Title: Plasmodium falciparum PF3D7_0903700 (Tubulin alpha chain)

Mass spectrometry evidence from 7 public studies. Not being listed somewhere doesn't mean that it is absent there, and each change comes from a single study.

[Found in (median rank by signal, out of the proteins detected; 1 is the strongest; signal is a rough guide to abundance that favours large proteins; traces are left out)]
stage V gametocytes	no. 84 of 2300 (1 study)
asexual blood stage (Plasmodium falciparum with Homo sapiens)	no. 300 of 5900 (1 study)
cultured cells	no. 270 of 3500 (3 studies, 74 to 400)
gametocytes	no. 580 of 4300 (1 study)
cultured cells (Plasmodium falciparum with Homo sapiens)	no. 560 of 2500 (1 study)

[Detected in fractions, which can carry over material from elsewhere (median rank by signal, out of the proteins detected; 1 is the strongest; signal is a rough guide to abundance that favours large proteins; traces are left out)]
gametocytes, 45-60% sucrose fraction	no. 13 of 1700 (1 study)
gametocytes, 35-45% sucrose fraction	no. 17 of 1700 (1 study)
gametocytes, 25-35% sucrose fraction	no. 45 of 1600 (1 study)